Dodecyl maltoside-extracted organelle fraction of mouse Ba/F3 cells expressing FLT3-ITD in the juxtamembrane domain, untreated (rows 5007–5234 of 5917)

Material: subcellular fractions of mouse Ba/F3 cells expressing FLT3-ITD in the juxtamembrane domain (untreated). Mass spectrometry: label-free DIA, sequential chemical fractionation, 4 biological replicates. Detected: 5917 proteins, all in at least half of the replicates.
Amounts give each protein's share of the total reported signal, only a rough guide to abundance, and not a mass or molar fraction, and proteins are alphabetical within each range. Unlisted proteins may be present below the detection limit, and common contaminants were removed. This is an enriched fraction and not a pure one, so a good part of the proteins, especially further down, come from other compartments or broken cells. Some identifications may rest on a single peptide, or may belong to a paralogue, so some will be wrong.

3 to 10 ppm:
symbol,protein,usual_location
Abcb1b,ATP-dependent translocase ABCB1,cell membrane and apical cell membrane
Abt1,Activator of basal transcription 1,nucleus and nucleolus
Acss2,"Acetyl-coenzyme A synthetase, cytoplasmic",cytoplasm and cytosol
Acvr1b,Activin receptor type-1B,cell membrane
Agfg2,Arf-GAP domain and FG repeat-containing protein 2,
Ankrd27,Ankyrin repeat domain-containing protein 27,early endosome and late endosome
Araf,Serine/threonine-protein kinase A-Raf,
Arid4b,AT-rich interactive domain-containing protein 4B,nucleus
Arl6ip1,ADP-ribosylation factor-like protein 6-interacting protein 1,endomembrane system and endoplasmic reticulum
Atad2,ATPase family AAA domain-containing protein 2,nucleus
Atf2,Cyclic AMP-dependent transcription factor ATF-2,nucleus and cytoplasm
Atf6,Cyclic AMP-dependent transcription factor ATF-6 alpha,endoplasmic reticulum and Golgi
Atf7ip,Activating transcription factor 7-interacting protein 1,nucleus
B4galnt4,N-acetyl-beta-glucosaminyl-glycoprotein 4-beta-N-acetylgalactosaminyltransferase 1,Golgi
Bcl10,B-cell lymphoma/leukemia 10,cytoplasm and membrane raft
Bend3,BEN domain-containing protein 3,nucleus and nucleolus
Bhlhe40,Class E basic helix-loop-helix protein 40,cytoplasm and nucleus
Caap1,Caspase activity and apoptosis inhibitor 1,
Cask,Peripheral plasma membrane protein CASK,nucleus and cytoplasm
Casp9,Caspase-9,
Ccdc97,Coiled-coil domain-containing protein 97,nucleus
Ccl9,C-C motif chemokine 9,secreted
Cdk13,Cyclin-dependent kinase 13,nucleus
Cdk2ap1,Cyclin-dependent kinase 2-associated protein 1,nucleus and chromosome
Cdkn1b,Cyclin-dependent kinase inhibitor 1B,nucleus and cytoplasm
Cep170,Centrosomal protein of 170 kDa,cytoplasm and cytoskeleton
Chmp1b2,Charged multivesicular body protein 1B2,cytoplasm and cytosol
Ckap2,Cytoskeleton-associated protein 2,cytoplasm and cytoskeleton
Coil,Coilin,nucleus and cajal body
Crk,Adapter molecule crk,cytoplasm and cell membrane
Crlf3,Cytokine receptor-like factor 3,cytoplasm
Cul4a,Cullin-4A,
Cyct,"Cytochrome c, testis-specific",mitochondrion
Cyfip1,Cytoplasmic FMR1-interacting protein 1,cytoplasm and perinuclear region
Ddi2,Protein DDI1 homolog 2,cytoplasm and cytosol
Ddx60,,
Dffa,DNA fragmentation factor subunit alpha,cytoplasm
Dhx32,Putative pre-mRNA-splicing factor ATP-dependent RNA helicase DHX32,nucleus and mitochondrion
Dip2b,Disco-interacting protein 2 homolog B,cell projection and dendrite
Dipk1a,Divergent protein kinase domain 1A,endoplasmic reticulum
Dmap1,DNA methyltransferase 1-associated protein 1,nucleus and cytoplasm
Dph5,Diphthine methyl ester synthase,
Dph6,Diphthine--ammonia ligase,
E2f4,Transcription factor E2F4,nucleus
Ehd2,EH domain-containing protein 2,cell membrane and membrane
Eif2b5,Translation initiation factor eIF2B subunit epsilon,cytoplasm and cytosol
Eml4,Echinoderm microtubule-associated protein-like 4,cytoplasm and cytoskeleton
Ercc4,DNA repair endonuclease XPF,nucleus and chromosome
Fam168a,Protein FAM168A,
Fam210b,"Protein FAM210B, mitochondrial",mitochondrion
Fcf1,rRNA-processing protein FCF1 homolog,nucleus and nucleolus
Fcgrt,IgG receptor FcRn large subunit p51,cell membrane and endosome membrane
Flywch1,FLYWCH-type zinc finger-containing protein 1,nucleus and chromosome
Fnta,Protein farnesyltransferase/geranylgeranyltransferase type-1 subunit alpha,
Foxk1,Forkhead box protein K1,nucleus and cytoplasm
Fyn,Tyrosine-protein kinase Fyn,cytoplasm and nucleus
Gemin4,,
Gfod1,Glucose-fructose oxidoreductase domain-containing protein 1,secreted
Ggct,Gamma-glutamylcyclotransferase,
Git2,ARF GTPase-activating protein GIT2,
Gnl1,Guanine nucleotide-binding protein-like 1,
Gpatch1,G patch domain-containing protein 1,
Gpr180,Integral membrane protein GPR180,membrane
Gtf3c5,General transcription factor 3C polypeptide 5,nucleus
Hira,Protein HIRA,nucleus and pml body
Hmgxb4,,
Ica1,Islet cell autoantigen 1,cytoplasm and cytosol
Ilkap,Integrin-linked kinase-associated serine/threonine phosphatase 2C,cytoplasm
Ing1,Inhibitor of growth protein 1,nucleus
Ints14,Integrator complex subunit 14,nucleus
Itih5,Inter-alpha-trypsin inhibitor heavy chain H5,secreted
Kcnk5,,
Kdelr1,ER lumen protein-retaining receptor 1,Golgi and cytoplasmic vesicle
Kdm4b,Lysine-specific demethylase 4B,nucleus
Kdm5b,Lysine-specific demethylase 5B,nucleus
Kdm5c,Lysine-specific demethylase 5C,nucleus
Keap1,Kelch-like ECH-associated protein 1,cytoplasm and nucleus
Kin,DNA/RNA-binding protein KIN17,nucleus and cytoplasm
Kpna6,Importin subunit alpha-7,cytoplasm
Lcmt2,tRNA wybutosine-synthesizing protein 4,
Lpin1,Phosphatidate phosphatase LPIN1,mitochondrion and cytoplasm
Lpp,Lipoma-preferred partner homolog,nucleus and cytoplasm
Lrch3,DISP complex protein LRCH3,cytoplasm
LRWD1,Leucine-rich repeat and WD repeat-containing protein 1,nucleus and chromosome
Ltb4r,Leukotriene B4 receptor 1,cell membrane
Map4k1,Mitogen-activated protein kinase kinase kinase kinase 1,
Maz,Myc-associated zinc finger protein,nucleus
Mcmbp,Mini-chromosome maintenance complex-binding protein,nucleus
Med14,Mediator of RNA polymerase II transcription subunit 14,nucleus
Med23,Mediator of RNA polymerase II transcription subunit 23,nucleus
Med30,Mediator of RNA polymerase II transcription subunit 30,nucleus
Men1,Menin,nucleus
Mettl18,Histidine protein methyltransferase 1 homolog,cytoplasm and cytosol
Mier1,Mesoderm induction early response protein 1,nucleus
Mis12,Protein MIS12 homolog,chromosome and centromere
Mlst8,Target of rapamycin complex subunit LST8,lysosome and cytoplasm
Mmtag2,Multiple myeloma tumor-associated protein 2 homolog,
Mnat1,CDK-activating kinase assembly factor MAT1,nucleus
Morf4l1,Mortality factor 4-like protein 1,nucleus
Mre11,Double-strand break repair protein MRE11,nucleus and chromosome
Mylk,"Myosin light chain kinase, smooth muscle",cytoplasm and cell projection
Mysm1,Deubiquitinase MYSM1,nucleus and cytoplasm
Naa20,N-alpha-acetyltransferase 20,cytoplasm and nucleus
Nab2,NGFI-A-binding protein 2,nucleus
Nde1,Nuclear distribution protein nudE homolog 1,cytoplasm and cytoskeleton
Ninj1,Ninjurin-1,cell membrane and synaptic cell membrane
Nmi,N-myc-interactor,cytoplasm and nucleus
Nol7,U3 small nucleolar RNA-associated protein NOL7,nucleus and nucleolus
Nom1,Nucleolar MIF4G domain-containing protein 1,nucleus and nucleolus
Nrbp1,Nuclear receptor-binding protein,cytoplasm and cell cortex
Nrf1,Nuclear respiratory factor 1,nucleus
Nsmce4a,,
Nsrp1,Nuclear speckle splicing regulatory protein 1,nucleus
Olfr293,,
Paqr8,Membrane progestin receptor beta,cell membrane
Pcyt2,Ethanolamine-phosphate cytidylyltransferase,
Pgm2l1,"Glucose 1,6-bisphosphate synthase",cytoplasm and cytosol
Pgm3,Phosphoacetylglucosamine mutase,
Phospho1,Phosphoethanolamine/phosphocholine phosphatase,extracellular vesicle
Piga,Phosphatidylinositol N-acetylglucosaminyltransferase subunit A,endoplasmic reticulum
Pla2g12a,Group XIIA secretory phospholipase A2,secreted and cytoplasm
Plekhf2,Pleckstrin homology domain-containing family F member 2,early endosome membrane and endoplasmic reticulum
Plekho2,Pleckstrin homology domain-containing family O member 2,
Ppp1r9b,Neurabin-2,cytoplasm and cytoskeleton
Ppp4r3a,Serine/threonine-protein phosphatase 4 regulatory subunit 3A,cytoplasm and cytoskeleton
Prim1,DNA primase small subunit,
Prkci,Protein kinase C iota type,cytoplasm and membrane
Prkd2,Serine/threonine-protein kinase D2,cytoplasm and cell membrane
Prkrip1,PRKR-interacting protein 1,nucleus and nucleolus
Prorsd1,Prolyl-tRNA synthetase associated domain-containing protein 1,
Prrc2b,Protein PRRC2B,
Prss57,Serine protease 57,cytoplasmic granule lumen and secreted
Psmg2,Proteasome assembly chaperone 2,nucleus
Psmg4,Proteasome assembly chaperone 4,
Pten,"Phosphatidylinositol 3,4,5-trisphosphate 3-phosphatase and dual-specificity protein phosphatase PTEN",cytoplasm and nucleus
Ptrh1,Probable peptidyl-tRNA hydrolase,
Pus7,Pseudouridylate synthase 7 homolog,nucleus
Rabep1,Rab GTPase-binding effector protein 1,cytoplasm and early endosome
Rad18,E3 ubiquitin-protein ligase RAD18,nucleus and cytoplasm
Rad54l2,Helicase ARIP4,nucleus
Ralbp1,RalA-binding protein 1,cell membrane and cytoplasm
Ralgapb,Ral GTPase-activating protein subunit beta,
Ranbp3,Ran-binding protein 3,cytoplasm and nucleus
Rasa1,,
Rasl10b,Ras-like protein family member 10B,cell membrane
Rbm33,RNA-binding protein 33,nucleus and cytoplasm
Rbms1,"RNA-binding motif, single-stranded-interacting protein 1",nucleus
Rhag,Ammonium transporter Rh type A,membrane
Ric1,Guanine nucleotide exchange factor subunit RIC1,cytoplasm and cytosol
Ripk1,Receptor-interacting serine/threonine-protein kinase 1,cytoplasm and cell membrane
Rmc1,Regulator of MON1-CCZ1 complex,lysosome and late endosome membrane
Rnf123,E3 ubiquitin-protein ligase RNF123,cytoplasm
Rnf25,E3 ubiquitin-protein ligase RNF25,cytoplasm
Rogdi,Protein rogdi homolog,nucleus and presynapse
Rsrc1,Serine/Arginine-related protein 53,nucleus and cytoplasm
Saal1,Protein SAAL1,nucleus
Sap130,Histone deacetylase complex subunit SAP130,nucleus
Sdsl,Serine dehydratase-like,
Selenoo,"Protein adenylyltransferase SelO, mitochondrial",mitochondrion
Sema6b,Semaphorin-6B,cell membrane
Sep-08,,
Setdb1,Histone-lysine N-methyltransferase SETDB1,nucleus and chromosome
Skap2,Src kinase-associated phosphoprotein 2,cytoplasm
Slbp,Histone RNA hairpin-binding protein,cytoplasm and nucleus
Slc23a2,Solute carrier family 23 member 2,cell membrane
Slc25a38,Mitochondrial glycine transporter,mitochondrion
Slc25a39,Mitochondrial glutathione transporter SLC25A39,mitochondrion
Slc7a7,Y+L amino acid transporter 1,basolateral cell membrane
Slco3a1,Solute carrier organic anion transporter family member 3A1,basolateral cell membrane and apical cell membrane
Smc5,Structural maintenance of chromosomes protein 5,nucleus and chromosome
Smg6,Telomerase-binding protein EST1A,nucleus and nucleolus
Smyd5,Protein-lysine N-trimethyltransferase SMYD5,cytoplasm
Spty2d1,Protein SPT2 homolog,nucleus and nucleolus
Stambp,STAM-binding protein,nucleus and membrane
Stk10,Serine/threonine-protein kinase 10,cell membrane
Syne1,Nesprin-1,nucleus and cytoplasm
Synj1,Synaptojanin-1,cytoplasm and perinuclear region
Szt2,KICSTOR complex protein SZT2,lysosome and peroxisome
Tab1,TGF-beta-activated kinase 1 and MAP3K7-binding protein 1,cytoplasm and cytosol
Taf8,Transcription initiation factor TFIID subunit 8,nucleus and cytoplasm
Taok1,Serine/threonine-protein kinase TAO1,cytoplasm
Tbl1xr1,F-box-like/WD repeat-containing protein TBL1XR1,nucleus
Tdp1,Tyrosyl-DNA phosphodiesterase 1,nucleus and cytoplasm
Tmed8,Protein TMED8,
Tmem184b,Transmembrane protein 184B,membrane
Tmem208,Transmembrane protein 208,endoplasmic reticulum
Tmem267,Transmembrane protein 267,membrane
Tmem42,Transmembrane protein 42,membrane
Tnk2,Activated CDC42 kinase 1,cell membrane and nucleus
Tnks,Poly [ADP-ribose] polymerase tankyrase-1,cytoplasm and Golgi
Tnrc6b,Trinucleotide repeat-containing gene 6B protein,cytoplasm and p-body
Tom1l2,TOM1-like protein 2,
Tpcn1,Two pore calcium channel protein 1,lysosome and endosome membrane
Trappc13,Trafficking protein particle complex subunit 13,
Trappc4,Trafficking protein particle complex subunit 4,postsynaptic cell membrane and Golgi
Trappc6b,Trafficking protein particle complex subunit 6B,Golgi and endoplasmic reticulum
Trim44,Tripartite motif-containing protein 44,
Trpm4,Transient receptor potential cation channel subfamily M member 4,cell membrane and endoplasmic reticulum
Trub1,Pseudouridylate synthase TRUB1,nucleus and cytoplasm
Ttc33,Tetratricopeptide repeat protein 33,
Ttf2,Transcription termination factor 2,cytoplasm and nucleus
Tubg1,Tubulin gamma-1 chain,cytoplasm and cytoskeleton
Tubgcp3,Gamma-tubulin complex component 3,cytoplasm and cytoskeleton
Tut4,Terminal uridylyltransferase 4,nucleus and cytoplasm
Twistnb,,
Txlna,Alpha-taxilin,
Ubr2,E3 ubiquitin-protein ligase UBR2,nucleus and chromosome
Uck2,Uridine-cytidine kinase 2,
Ulbp1,,
Unc119,Protein unc-119 homolog A,cytoplasm and cytoskeleton
Upf2,Regulator of nonsense transcripts 2,cytoplasm and perinuclear region
Urb2,,
Usp24,Ubiquitin carboxyl-terminal hydrolase 24,
Usp25,Ubiquitin carboxyl-terminal hydrolase 25,cytoplasm and nucleus
Usp9x,Ubiquitin carboxyl-terminal hydrolase 9X,cytoplasm and cytosol
Utp11,Probable U3 small nucleolar RNA-associated protein 11,nucleus and nucleolus
Utp23,rRNA-processing protein UTP23 homolog,nucleus and nucleolus
Vps4a,Vacuolar protein sorting-associated protein 4A,late endosome membrane and midbody
Wdfy2,WD repeat and FYVE domain-containing protein 2,endosome and early endosome
Wdr26,WD repeat-containing protein 26,cytoplasm and nucleus
Wdr45,WD repeat domain phosphoinositide-interacting protein 4,preautophagosomal structure and cytoplasm
Wdr46,WD repeat-containing protein 46,nucleus and nucleolus
Wdr74,WD repeat-containing protein 74,nucleus and nucleolus
Zdhhc12,Palmitoyltransferase ZDHHC12,Golgi and endoplasmic reticulum
Znf148,Zinc finger protein 148,nucleus
Znf48,Zinc finger protein 48,nucleus
Znrd1,,
Zwint,Outer kinetochore KNL1 complex subunit ZWINT,nucleus and chromosome